# TGGT1_297745 (NUP210 Ig-like domain-containing protein) in Toxoplasma gondii [S7UJY5]

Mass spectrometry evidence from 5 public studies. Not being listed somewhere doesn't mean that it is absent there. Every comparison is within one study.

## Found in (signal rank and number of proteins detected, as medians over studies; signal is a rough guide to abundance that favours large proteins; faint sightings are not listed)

• tachyzoites [#390 of 4400 (3 studies, 100 to 880)]
• cultured cells [#550 of 2600 (1 study)]

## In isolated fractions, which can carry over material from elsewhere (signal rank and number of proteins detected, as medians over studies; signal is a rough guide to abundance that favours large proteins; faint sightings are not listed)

• tachyzoites, cytoskeleton [#230 of 980 (1 study)]